Title: Dolichol-19

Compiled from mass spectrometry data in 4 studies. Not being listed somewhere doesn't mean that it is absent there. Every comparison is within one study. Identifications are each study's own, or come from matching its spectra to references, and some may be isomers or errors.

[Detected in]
  blood plasma (Homo sapiens); 2 studies
  liver (Homo sapiens); 1 study
  urine (Homo sapiens); 1 study
  cerebral cortex (Mus musculus); 1 study
  RAW264.7 cells (Mus musculus); 1 study

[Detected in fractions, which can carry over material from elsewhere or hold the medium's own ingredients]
  RAW264.7 cells, dense microsomes (Mus musculus); 1 study
  RAW264.7 cells, mitochondria (Mus musculus); 1 study
  RAW264.7 cells, nucleus (Mus musculus); 1 study
  RAW264.7 cells, plasma membrane (Mus musculus); 1 study

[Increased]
  aged (112 weeks) vs young (8 weeks), in cerebral cortex of male C57BL/6J mice: 11× (n=5)

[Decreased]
  cirrhosis vs normal liver, in liver biopsies from human patients: 2.8× (n=20)